**Pseudomonas aeruginosa Aminopeptidase N (pepN) [Q9HZC5]**

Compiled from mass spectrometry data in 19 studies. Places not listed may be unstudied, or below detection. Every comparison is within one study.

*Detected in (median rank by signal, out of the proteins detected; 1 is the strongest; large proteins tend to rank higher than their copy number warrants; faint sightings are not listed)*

* cultured cells (Pseudomonas aeruginosa with Pseudomonas phage WCHPA-P1) [rank 200 of 3400 (1 study)]
* cultured cells [rank 280 of 2800 (15 studies, middle half 210 to 360)]
* pellicle biofilm [rank 220 of 1800 (1 study)]
* cultured cells (Pseudomonas aeruginosa with Pseudomonas phage phiKZ) [rank 300 of 3000 (2 studies, 290 to 300)]
* intracellular in epithelial cells (Pseudomonas aeruginosa with Homo sapiens) [rank 1100 of 4200 (1 study)]

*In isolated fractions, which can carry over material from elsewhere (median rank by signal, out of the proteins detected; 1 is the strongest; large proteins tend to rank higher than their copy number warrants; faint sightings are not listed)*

* cultured cells, culture medium [rank 150 of 590 (1 study)]
* cultured cells, soluble fraction [rank 630 of 2200 (1 study)]